Title: NCU01912 (dolichyl-phosphate-mannose--protein mannosyltransferase), Neurospora crassa

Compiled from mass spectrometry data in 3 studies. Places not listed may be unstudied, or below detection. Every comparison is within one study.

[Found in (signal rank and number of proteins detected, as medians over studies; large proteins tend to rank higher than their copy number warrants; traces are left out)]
- mycelium [#570 of 3600 (1 study)]
- cultured cells [#1200 of 3200 (2 studies, 1100 to 1300)]
- conidia [#1500 of 3600 (1 study)]